## tuf – Elongation factor Tu in Helicobacter pylori

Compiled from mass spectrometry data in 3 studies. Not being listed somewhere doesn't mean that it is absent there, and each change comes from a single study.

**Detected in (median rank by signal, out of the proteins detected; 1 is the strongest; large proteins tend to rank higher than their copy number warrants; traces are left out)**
cultured cells	no. 3 of 1100 (3 studies, 1 to 110)

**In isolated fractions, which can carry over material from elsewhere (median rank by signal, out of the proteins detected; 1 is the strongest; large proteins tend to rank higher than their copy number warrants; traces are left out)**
cultured cells, shaving supernatant	no. 8 of 800 (1 study)

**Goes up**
trypsin shaving vs no trypsin, 10 min, unfixed cells, in shaving supernatant of live Helicobacter pylori strain J99 cells: 2× (n=4)
trypsin shaving vs no trypsin, 20 min, unfixed cells, in shaving supernatant of live Helicobacter pylori strain J99 cells: 2.4× (n=4)
trypsin shaving vs no trypsin, 30 min, unfixed cells, in shaving supernatant of live Helicobacter pylori strain J99 cells: 2.3× (n=4)